**Proteome of untreated commercial primary human glomerular mesangial cells (Cell Systems source) (1 to 360 of 6840)**

Mesangial cells are smooth-muscle-like cells at the centre of the kidney glomerulus. They support the capillary loops, contract, and produce extracellular matrix. These commercially sourced primary human mesangial cells came from a single donor and were expanded in DMEM/F12 with fetal bovine serum. They were serum-starved overnight and left untreated, serving as the baseline for a study of how cells from different vendors respond to the growth factor PDGF-BB.

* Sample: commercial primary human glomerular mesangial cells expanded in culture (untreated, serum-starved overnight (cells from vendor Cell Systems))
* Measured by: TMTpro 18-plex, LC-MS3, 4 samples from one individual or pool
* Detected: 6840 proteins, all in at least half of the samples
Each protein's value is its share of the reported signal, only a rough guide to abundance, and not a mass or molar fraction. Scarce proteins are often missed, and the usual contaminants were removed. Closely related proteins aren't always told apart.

rank,symbol,accession,name,share (%)
1,AHNAK,Q09666,Neuroblast differentiation-associated protein AHNAK,2.2
2,PLEC,Q15149,Plectin,0.89
3,FLNA,P21333,Filamin-A,0.83
4,MYH9,P35579,Myosin-9,0.74
5,VCL,P18206,Vinculin,0.48
6,VIM,P08670,Vimentin,0.43
7,COL1A1,P02452,Collagen alpha-1(I) chain,0.42
8,LMNA,P02545,Prelamin-A/C,0.4
9,PKM,P14618,Pyruvate kinase PKM,0.39
10,DYNC1H1,Q14204,Cytoplasmic dynein 1 heavy chain 1,0.38
11,TLN1,Q9Y490,Talin-1,0.38
12,ANXA2,P07355,Annexin A2,0.33
13,FLNC,Q14315,Filamin-C,0.33
14,MYOF,Q9NZM1,Myoferlin,0.32
15,SPTAN1,Q13813,"Spectrin alpha chain, non-erythrocytic 1",0.3
16,ANXA6,P08133,Annexin A6,0.29
17,PRKDC,P78527,DNA-dependent protein kinase catalytic subunit,0.27
18,COL12A1,Q99715,Collagen alpha-1(XII) chain,0.26
19,MAP4,P27816,Microtubule-associated protein 4,0.24
20,COL6A3,P12111,Collagen alpha-3(VI) chain,0.24
21,COL1A2,P08123,Collagen alpha-2(I) chain,0.23
22,MACF1,Q9UPN3,"Microtubule-actin cross-linking factor 1, isoforms 1/2/3/4/5",0.22
23,SPTBN1,Q01082,"Spectrin beta chain, non-erythrocytic 1",0.21
24,HSP90B1,P14625,Endoplasmin,0.21
25,FLNB,O75369,Filamin-B,0.21
26,FN1,P02751,Fibronectin,0.21
27,EEF2,P13639,Elongation factor 2,0.2
28,P4HB,P07237,Protein disulfide-isomerase,0.2
29,NCL,P19338,Nucleolin,0.19
30,ACTN4,O43707,Alpha-actinin-4,0.19
31,ENO1,P06733,Alpha-enolase,0.19
32,LRP1,Q07954,Prolow-density lipoprotein receptor-related protein 1,0.19
33,SERPINH1,P50454,Serpin H1,0.18
34,GAPDH,P04406,Glyceraldehyde-3-phosphate dehydrogenase,0.18
35,MYLK,Q15746,"Myosin light chain kinase, smooth muscle",0.17
36,LGALS1,P09382,Galectin-1,0.17
37,IQGAP1,P46940,Ras GTPase-activating-like protein IQGAP1,0.17
38,ANXA5,P08758,Annexin A5,0.17
39,ALDH1A1,P00352,Aldehyde dehydrogenase 1A1,0.16
40,CLTC,Q00610,Clathrin heavy chain 1,0.16
41,UTRN,P46939,Utrophin,0.16
42,HSPA5,P11021,Endoplasmic reticulum chaperone BiP,0.16
43,TPM4,P67936,Tropomyosin alpha-4 chain,0.16
44,NUMA1,Q14980,Nuclear mitotic apparatus protein 1,0.16
45,TKT,P29401,Transketolase,0.15
46,GCN1,Q92616,Stalled ribosome sensor GCN1,0.15
47,WDR1,O75083,WD repeat-containing protein 1,0.15
48,TAGLN,Q01995,Transgelin,0.15
49,ACTN1,P12814,Alpha-actinin-1,0.15
50,HNRNPU,Q00839,Heterogeneous nuclear ribonucleoprotein U,0.15
51,COL3A1,P02461,Collagen alpha-1(III) chain,0.15
52,CCT8,P50990,T-complex protein 1 subunit theta,0.15
53,PPIA,P62937,Peptidyl-prolyl cis-trans isomerase A,0.14
54,MSN,P26038,Moesin,0.14
55,NPM1,P06748,Nucleophosmin,0.14
56,TPR,P12270,Nucleoprotein TPR,0.14
57,DST,Q03001,Dystonin,0.14
58,VCP,P55072,Transitional endoplasmic reticulum ATPase,0.14
59,RRBP1,Q9P2E9,Ribosome-binding protein 1,0.14
60,CKAP4,Q07065,Cytoskeleton-associated protein 4,0.14
61,HSPA8,P11142,Heat shock cognate 71 kDa protein,0.13
62,HSPB1,P04792,Heat shock protein beta-1,0.13
63,CALD1,Q05682,Caldesmon,0.13
64,TALDO1,P37837,Transaldolase,0.13
65,FERMT2,Q96AC1,Fermitin family homolog 2,0.13
66,XRCC6,P12956,X-ray repair cross-complementing protein 6,0.13
67,CALR,P27797,Calreticulin,0.13
68,KTN1,Q86UP2,Kinectin,0.13
69,PRDX1,Q06830,Peroxiredoxin-1,0.13
70,HSPG2,P98160,Basement membrane-specific heparan sulfate proteoglycan core protein,0.13
71,NES,P48681,Nestin,0.13
72,UBA1,P22314,Ubiquitin-like modifier-activating enzyme 1,0.13
73,LIMA1,Q9UHB6,LIM domain and actin-binding protein 1,0.13
74,ITGB1,P05556,Integrin beta-1,0.13
75,AARS1,P49588,"Alanine--tRNA ligase, cytoplasmic",0.13
76,AKAP12,Q02952,A-kinase anchor protein 12,0.12
77,ARPC2,O15144,Actin-related protein 2/3 complex subunit 2,0.12
78,ANXA1,P04083,Annexin A1,0.12
79,TGM2,P21980,Protein-glutamine gamma-glutamyltransferase 2,0.12
80,SND1,Q7KZF4,Staphylococcal nuclease domain-containing protein 1,0.12
81,CCT5,P48643,T-complex protein 1 subunit epsilon,0.12
82,RPS3A,P61247,Small ribosomal subunit protein eS1,0.12
83,THBS1,P07996,Thrombospondin-1,0.12
84,CAVIN1,Q6NZI2,Caveolae-associated protein 1,0.12
85,SYNE1,Q8NF91,Nesprin-1,0.12
86,HSPD1,P10809,"60 kDa heat shock protein, mitochondrial",0.12
87,MYH10,P35580,Myosin-10,0.12
88,LDHA,P00338,L-lactate dehydrogenase A chain,0.12
89,PDIA4,P13667,Protein disulfide-isomerase A4,0.12
90,YWHAE,P62258,14-3-3 protein epsilon,0.12
91,FSCN1,Q16658,Fascin,0.11
92,EEA1,Q15075,Early endosome antigen 1,0.11
93,FHL1,Q13642,Four and a half LIM domains protein 1,0.11
94,EPRS1,P07814,Bifunctional glutamate/proline--tRNA ligase,0.11
95,PPIB,P23284,Peptidyl-prolyl cis-trans isomerase B,0.11
96,CTTN,Q14247,Src substrate cortactin,0.11
97,FASN,P49327,Fatty acid synthase,0.11
98,TAGLN2,P37802,Transgelin-2,0.11
99,GOLGA4,Q13439,Golgin subfamily A member 4,0.11
100,LMO7,Q8WWI1,LIM domain only protein 7,0.11
101,PDCD6IP,Q8WUM4,Programmed cell death 6-interacting protein,0.11
102,CAND1,Q86VP6,Cullin-associated NEDD8-dissociated protein 1,0.11
103,RAI14,Q9P0K7,Ankycorbin,0.11
104,ANPEP,P15144,Aminopeptidase N,0.11
105,GANAB,Q14697,Neutral alpha-glucosidase AB,0.11
106,MAP1B,P46821,Microtubule-associated protein 1B,0.11
107,RPL7A,P62424,Large ribosomal subunit protein eL8,0.11
108,ACTA2,P62736,"Actin, aortic smooth muscle",0.1
109,ATP5F1A,P25705,"ATP synthase F(1) complex subunit alpha, mitochondrial",0.1
110,COL6A1,P12109,Collagen alpha-1(VI) chain,0.1
111,RPS3,P23396,Small ribosomal subunit protein uS3,0.1
112,RPL4,P36578,Large ribosomal subunit protein uL4,0.1
113,TCP1,P17987,T-complex protein 1 subunit alpha,0.1
114,UBR4,Q5T4S7,E3 ubiquitin-protein ligase UBR4,0.1
115,PRDX6,P30041,Peroxiredoxin-6,0.1
116,DPYSL2,Q16555,Dihydropyrimidinase-related protein 2,0.1
117,H4C1,P62805,Histone H4,0.1
118,SEPTIN9,Q9UHD8,Septin-9,0.1
119,HDLBP,Q00341,Vigilin,0.1
120,MYO1C,O00159,Unconventional myosin-Ic,0.1
121,ALDH1L2,Q3SY69,Mitochondrial 10-formyltetrahydrofolate dehydrogenase,0.1
122,TPI1,P60174,Triosephosphate isomerase,0.098
123,CNN2,Q99439,Calponin-2,0.098
124,COPA,P53621,Coatomer subunit alpha,0.098
125,HNRNPC,P07910,Heterogeneous nuclear ribonucleoproteins C1/C2,0.098
126,COPB2,P35606,Coatomer subunit beta',0.097
127,CAP1,Q01518,Adenylyl cyclase-associated protein 1,0.096
128,SCP2,P22307,Sterol carrier protein 2,0.096
129,DHX9,Q08211,ATP-dependent RNA helicase A,0.095
130,GSN,P06396,Gelsolin,0.095
131,MYO1B,O43795,Unconventional myosin-Ib,0.094
132,RACK1,P63244,Small ribosomal subunit protein RACK1,0.094
133,PARP1,P09874,Poly [ADP-ribose] polymerase 1,0.094
134,IARS1,P41252,"Isoleucine--tRNA ligase, cytoplasmic",0.093
135,RPS12,P25398,Small ribosomal subunit protein eS12,0.092
136,PRDX2,P32119,Peroxiredoxin-2,0.092
137,ATP2A2,P16615,Sarcoplasmic/endoplasmic reticulum calcium ATPase 2,0.091
138,NPEPPS,P55786,Puromycin-sensitive aminopeptidase,0.091
139,LMNB1,P20700,Lamin-B1,0.091
140,HNRNPM,P52272,Heterogeneous nuclear ribonucleoprotein M,0.091
141,ACLY,P53396,ATP-citrate synthase,0.09
142,DSTN,P60981,Destrin,0.09
143,PHGDH,O43175,D-3-phosphoglycerate dehydrogenase,0.09
144,GOLGB1,Q14789,Golgin subfamily B member 1,0.089
145,XRCC5,P13010,X-ray repair cross-complementing protein 5,0.089
146,DDB1,Q16531,DNA damage-binding protein 1,0.089
147,PLS3,P13797,Plastin-3,0.089
148,UACA,Q9BZF9,Uveal autoantigen with coiled-coil domains and ankyrin repeats,0.089
149,PGK1,P00558,Phosphoglycerate kinase 1,0.088
150,PRPF8,Q6P2Q9,Pre-mRNA-processing-splicing factor 8,0.088
151,YARS1,P54577,"Tyrosine--tRNA ligase, cytoplasmic",0.088
152,ZYX,Q15942,Zyxin,0.087
153,HSP90AA1,P07900,Heat shock protein HSP 90-alpha,0.087
154,PDIA3,P30101,Protein disulfide-isomerase A3,0.087
155,YWHAZ,P63104,14-3-3 protein zeta/delta,0.087
156,TUBA1C,Q9BQE3,Tubulin alpha-1C chain,0.087
157,STMN1,P16949,Stathmin,0.086
158,LRPPRC,P42704,"Leucine-rich PPR motif-containing protein, mitochondrial",0.086
159,PGAM1,P18669,Phosphoglycerate mutase 1,0.086
160,CAV1,Q03135,Caveolin-1,0.085
161,TARS1,P26639,"Threonine--tRNA ligase 1, cytoplasmic",0.085
162,LMCD1,Q9NZU5,LIM and cysteine-rich domains protein 1,0.085
163,RANBP2,P49792,E3 SUMO-protein ligase RanBP2,0.084
164,S100A4,P26447,Protein S100-A4,0.084
165,SNRNP200,O75643,U5 small nuclear ribonucleoprotein 200 kDa helicase,0.084
166,ROCK2,O75116,Rho-associated protein kinase 2,0.084
167,PDLIM7,Q9NR12,PDZ and LIM domain protein 7,0.084
168,EIF3B,P55884,Eukaryotic translation initiation factor 3 subunit B,0.083
169,ACADVL,P49748,"Very long-chain specific acyl-CoA dehydrogenase, mitochondrial",0.082
170,ATP5F1B,P06576,"ATP synthase F(1) complex subunit beta, mitochondrial",0.082
171,NQO1,P15559,NAD(P)H dehydrogenase [quinone] 1,0.081
172,DDX1,Q92499,ATP-dependent RNA helicase DDX1,0.081
173,MTHFD1,P11586,"C-1-tetrahydrofolate synthase, cytoplasmic",0.08
174,SFPQ,P23246,"Splicing factor, proline- and glutamine-rich",0.08
175,ACTR3,P61158,Actin-related protein 3,0.079
176,PSAT1,Q9Y617,Phosphoserine aminotransferase,0.079
177,LAMB1,P07942,Laminin subunit beta-1,0.079
178,TRIM28,Q13263,Transcription intermediary factor 1-beta,0.079
179,HNRNPA2B1,P22626,Heterogeneous nuclear ribonucleoproteins A2/B1,0.078
180,PA2G4,Q9UQ80,Proliferation-associated protein 2G4,0.078
181,MDH2,P40926,"Malate dehydrogenase, mitochondrial",0.077
182,MPRIP,Q6WCQ1,Myosin phosphatase Rho-interacting protein,0.077
183,KRT7,P08729,"Keratin, type II cytoskeletal 7",0.076
184,CTNNA1,P35221,Catenin alpha-1,0.076
185,STIP1,P31948,Stress-induced-phosphoprotein 1,0.076
186,NIBAN2,Q96TA1,Protein Niban 2,0.076
187,ASPH,Q12797,Aspartyl/asparaginyl beta-hydroxylase,0.076
188,CKAP5,Q14008,Cytoskeleton-associated protein 5,0.075
189,TUFM,P49411,"Elongation factor Tu, mitochondrial",0.075
190,PEBP1,P30086,Phosphatidylethanolamine-binding protein 1,0.075
191,GPI,P06744,Glucose-6-phosphate isomerase,0.075
192,CCT2,P78371,T-complex protein 1 subunit beta,0.075
193,ILF3,Q12906,Interleukin enhancer-binding factor 3,0.075
194,EZR,P15311,Ezrin,0.074
195,UCHL1,P09936,Ubiquitin carboxyl-terminal hydrolase isozyme L1,0.074
196,TPM1,P09493,Tropomyosin alpha-1 chain,0.074
197,SKIC3,Q6PGP7,Superkiller complex protein 3,0.074
198,ALDOA,P04075,Fructose-bisphosphate aldolase A,0.073
199,IMMT,Q16891,MICOS complex subunit MIC60,0.073
200,RPL3,P39023,Large ribosomal subunit protein uL3,0.073
201,AP2B1,P63010,AP-2 complex subunit beta,0.073
202,G6PD,P11413,Glucose-6-phosphate 1-dehydrogenase,0.073
203,PFN1,P07737,Profilin-1,0.072
204,PSMD13,Q9UNM6,26S proteasome non-ATPase regulatory subunit 13,0.072
205,CANX,P27824,Calnexin,0.071
206,CCT6A,P40227,T-complex protein 1 subunit zeta,0.071
207,GLG1,Q92896,Golgi apparatus protein 1,0.071
208,ACTB,P60709,"Actin, cytoplasmic 1",0.071
209,XPO1,O14980,Exportin-1,0.071
210,MAP1A,P78559,Microtubule-associated protein 1A,0.071
211,TXNRD1,Q16881,"Thioredoxin reductase 1, cytoplasmic",0.07
212,RPN1,P04843,Dolichyl-diphosphooligosaccharide--protein glycosyltransferase subunit 1,0.07
213,TNC,P24821,Tenascin,0.07
214,CCT4,P50991,T-complex protein 1 subunit delta,0.07
215,LMNB2,Q03252,Lamin-B2,0.07
216,KIF5B,P33176,Kinesin-1 heavy chain,0.07
217,RNF213,Q63HN8,E3 ubiquitin-protein ligase RNF213,0.07
218,EEF1A1,P68104,Elongation factor 1-alpha 1,0.069
219,RUVBL1,Q9Y265,RuvB-like 1,0.069
220,FBLN2,P98095,Fibulin-2,0.069
221,RALY,Q9UKM9,RNA-binding protein Raly,0.068
222,PRKCSH,P14314,Glucosidase 2 subunit beta,0.068
223,RPS25,P62851,Small ribosomal subunit protein eS25,0.068
224,PARK7,Q99497,Parkinson disease protein 7,0.068
225,FKBP9,O95302,Peptidyl-prolyl cis-trans isomerase FKBP9,0.068
226,RAD50,Q92878,DNA repair protein RAD50,0.067
227,SEC31A,O94979,Protein transport protein Sec31A,0.067
228,ITGA1,P56199,Integrin alpha-1,0.067
229,GLUD1,P00367,"Glutamate dehydrogenase 1, mitochondrial",0.067
230,MME,P08473,Neprilysin,0.067
231,LASP1,Q14847,LIM and SH3 domain protein 1,0.067
232,RPS10,P46783,Small ribosomal subunit protein eS10,0.067
233,SF3B3,Q15393,Splicing factor 3B subunit 3,0.066
234,AKR1B1,P15121,Aldo-keto reductase family 1 member B1,0.066
235,CFL1,P23528,Cofilin-1,0.066
236,ASCC3,Q8N3C0,Activating signal cointegrator 1 complex subunit 3,0.066
237,SF3A1,Q15459,Splicing factor 3A subunit 1,0.066
238,CTSD,P07339,Cathepsin D,0.065
239,RPL23,P62829,Large ribosomal subunit protein uL14,0.065
240,RPS19,P39019,Small ribosomal subunit protein eS19,0.065
241,HNRNPK,P61978,Heterogeneous nuclear ribonucleoprotein K,0.065
242,MDH1,P40925,"Malate dehydrogenase, cytoplasmic",0.065
243,CCT7,Q99832,T-complex protein 1 subunit eta,0.065
244,RPL13A,P40429,Large ribosomal subunit protein uL13,0.064
245,OLA1,Q9NTK5,Obg-like ATPase 1,0.064
246,HUWE1,Q7Z6Z7,E3 ubiquitin-protein ligase HUWE1,0.064
247,EIF4G1,Q04637,Eukaryotic translation initiation factor 4 gamma 1,0.064
248,GARS1,P41250,Glycine--tRNA ligase,0.064
249,PSMD1,Q99460,26S proteasome non-ATPase regulatory subunit 1,0.064
250,ERC1,Q8IUD2,ELKS/Rab6-interacting/CAST family member 1,0.064
251,RPLP0,P05388,Large ribosomal subunit protein uL10,0.064
252,MARCKS,P29966,Myristoylated alanine-rich C-kinase substrate,0.064
253,ANXA11,P50995,Annexin A11,0.064
254,ATIC,P31939,Bifunctional purine biosynthesis protein ATIC,0.063
255,AHCY,P23526,Adenosylhomocysteinase,0.063
256,SSB,P05455,Lupus La protein,0.063
257,CSE1L,P55060,Exportin-2,0.063
258,IPO5,O00410,Importin-5,0.063
259,EEF1G,P26641,Elongation factor 1-gamma,0.063
260,GOT2,P00505,"Aspartate aminotransferase, mitochondrial",0.063
261,PTK7,Q13308,Inactive tyrosine-protein kinase 7,0.063
262,HSPA9,P38646,"Stress-70 protein, mitochondrial",0.063
263,PAPSS2,O95340,Bifunctional 3'-phosphoadenosine 5'-phosphosulfate synthase 2,0.063
264,RPSA,P08865,Small ribosomal subunit protein uS2,0.062
265,EIF4G2,P78344,Eukaryotic translation initiation factor 4 gamma 2,0.062
266,CLIP1,P30622,CAP-Gly domain-containing linker protein 1,0.062
267,SEC23A,Q15436,Protein transport protein Sec23A,0.062
268,TXNDC5,Q8NBS9,Thioredoxin domain-containing protein 5,0.062
269,LRRC59,Q96AG4,Leucine-rich repeat-containing protein 59,0.062
270,CORO1C,Q9ULV4,Coronin-1C,0.061
271,UGP2,Q16851,UTP--glucose-1-phosphate uridylyltransferase,0.061
272,RPS2,P15880,Small ribosomal subunit protein uS5,0.061
273,ADAR,P55265,Double-stranded RNA-specific adenosine deaminase,0.061
274,HSPA2,P54652,Heat shock-related 70 kDa protein 2,0.061
275,AP3B1,O00203,AP-3 complex subunit beta-1,0.061
276,TNKS1BP1,Q9C0C2,182 kDa tankyrase-1-binding protein,0.061
277,VDAC2,P45880,Non-selective voltage-gated ion channel VDAC2,0.061
278,COL6A2,P12110,Collagen alpha-2(VI) chain,0.061
279,LDHB,P07195,L-lactate dehydrogenase B chain,0.061
280,RPS15A,P62244,Small ribosomal subunit protein uS8,0.061
281,ATP1A1,P05023,Sodium/potassium-transporting ATPase subunit alpha-1,0.061
282,SMC3,Q9UQE7,Structural maintenance of chromosomes protein 3,0.06
283,CUL4B,Q13620,Cullin-4B,0.06
284,RPS11,P62280,Small ribosomal subunit protein uS17,0.06
285,IGF2R,P11717,Cation-independent mannose-6-phosphate receptor,0.06
286,GTF2I,P78347,General transcription factor II-I,0.06
287,COL5A1,P20908,Collagen alpha-1(V) chain,0.059
288,ADH5,P11766,Alcohol dehydrogenase class-3,0.059
289,IDH1,O75874,Isocitrate dehydrogenase [NADP] cytoplasmic,0.059
290,NSF,P46459,Vesicle-fusing ATPase,0.059
291,YWHAG,P61981,14-3-3 protein gamma,0.059
292,HSPA4,P34932,Heat shock 70 kDa protein 4,0.059
293,SEPTIN2,Q15019,Septin-2,0.059
294,SWAP70,Q9UH65,Switch-associated protein 70,0.059
295,CD44,P16070,CD44 antigen,0.058
296,HADHA,P40939,"Trifunctional enzyme subunit alpha, mitochondrial",0.058
297,WARS1,P23381,"Tryptophan--tRNA ligase, cytoplasmic",0.058
298,HSP90AB1,P08238,Heat shock protein HSP 90-beta,0.058
299,UBA6,A0AVT1,Ubiquitin-like modifier-activating enzyme 6,0.058
300,PSMD3,O43242,26S proteasome non-ATPase regulatory subunit 3,0.057
301,RECQL,P46063,ATP-dependent DNA helicase Q1,0.057
302,RNH1,P13489,Ribonuclease inhibitor,0.057
303,ROCK1,Q13464,Rho-associated protein kinase 1,0.057
304,ATP5F1C,P36542,"ATP synthase F(1) complex subunit gamma, mitochondrial",0.057
305,PLIN3,O60664,Perilipin-3,0.057
306,SEPTIN7,Q16181,Septin-7,0.057
307,TOMM70,O94826,Mitochondrial import receptor subunit TOM70,0.057
308,MVP,Q14764,Major vault protein,0.057
309,RARS1,P54136,"Arginine--tRNA ligase, cytoplasmic",0.057
310,SRSF1,Q07955,Serine/arginine-rich splicing factor 1,0.057
311,PGD,P52209,"6-phosphogluconate dehydrogenase, decarboxylating",0.057
312,HYOU1,Q9Y4L1,Hypoxia up-regulated protein 1,0.057
313,RPL9,P32969,Large ribosomal subunit protein uL6,0.056
314,COTL1,Q14019,Coactosin-like protein,0.056
315,NASP,P49321,Nuclear autoantigenic sperm protein,0.056
316,PTPN13,Q12923,Tyrosine-protein phosphatase non-receptor type 13,0.056
317,HK1,P19367,Hexokinase-1,0.056
318,CAPN1,P07384,Calpain-1 catalytic subunit,0.056
319,CTNNB1,P35222,Catenin beta-1,0.056
320,PSMB7,Q99436,Proteasome subunit beta type-7,0.056
321,LAMC1,P11047,Laminin subunit gamma-1,0.056
322,USO1,O60763,General vesicular transport factor p115,0.056
323,LARS1,Q9P2J5,"Leucine--tRNA ligase, cytoplasmic",0.055
324,CS,O75390,"Citrate synthase, mitochondrial",0.055
325,CLIC1,O00299,Chloride intracellular channel protein 1,0.055
326,CTSB,P07858,Cathepsin B,0.055
327,TJP1,Q07157,Tight junction protein 1,0.055
328,STT3A,P46977,Dolichyl-diphosphooligosaccharide--protein glycosyltransferase subunit STT3A,0.055
329,IKBIP,Q70UQ0,Inhibitor of nuclear factor kappa-B kinase-interacting protein,0.055
330,TCOF1,Q13428,Treacle protein,0.055
331,GCC2,Q8IWJ2,GRIP and coiled-coil domain-containing protein 2,0.055
332,VARS1,P26640,Valine--tRNA ligase,0.055
333,UGGT1,Q9NYU2,UDP-glucose:glycoprotein glucosyltransferase 1,0.054
334,COPB1,P53618,Coatomer subunit beta,0.054
335,GOLGA3,Q08378,Golgin subfamily A member 3,0.054
336,ST13,P50502,Hsc70-interacting protein,0.054
337,CD109,Q6YHK3,CD109 antigen,0.054
338,DDX5,P17844,Probable ATP-dependent RNA helicase DDX5,0.054
339,HNRNPL,P14866,Heterogeneous nuclear ribonucleoprotein L,0.054
340,SARS1,P49591,"Serine--tRNA ligase, cytoplasmic",0.053
341,SMC1A,Q14683,Structural maintenance of chromosomes protein 1A,0.053
342,RAN,P62826,GTP-binding nuclear protein Ran,0.053
343,NNT,Q13423,"NAD(P) transhydrogenase, mitochondrial",0.053
344,TP53BP1,Q12888,TP53-binding protein 1,0.053
345,CAT,P04040,Catalase,0.053
346,COPG1,Q9Y678,Coatomer subunit gamma-1,0.053
347,IFI16,Q16666,Gamma-interferon-inducible protein 16,0.053
348,RTCB,Q9Y3I0,RNA-splicing ligase RtcB homolog,0.052
349,PDLIM5,Q96HC4,PDZ and LIM domain protein 5,0.052
350,EPB41L2,O43491,Band 4.1-like protein 2,0.052
351,PYGL,P06737,"Glycogen phosphorylase, liver form",0.052
352,PRRC2C,Q9Y520,Protein PRRC2C,0.052
353,SACS,Q9NZJ4,Sacsin,0.052
354,RPL10,P27635,Large ribosomal subunit protein uL16,0.052
355,EIF5A,P63241,Eukaryotic translation initiation factor 5A-1,0.052
356,CAD,P27708,Multifunctional protein CAD,0.052
357,HSPA1B,P0DMV9,Heat shock 70 kDa protein 1B,0.052
358,SF3B1,O75533,Splicing factor 3B subunit 1,0.052
359,AKAP9,Q99996,A-kinase anchor protein 9,0.052
360,DNAJC13,O75165,DnaJ homolog subfamily C member 13,0.052

The most abundant proteins are cytoskeletal and adhesion components such as AHNAK, plectin, filamins, non-muscle myosin-9, vinculin, talin and vimentin, together with collagens (types I, III, VI and XII) and fibronectin. This is typical of matrix-producing mesenchymal cells in culture. Smooth-muscle-type proteins such as myosin light chain kinase, transgelin and filamin-C also rank high, in line with the contractile character of mesangial cells. Values are each protein's percentage share of the total measured signal, not absolute amounts. The replicates are repeat cultures of cells from a single donor, so they do not capture variation between individuals.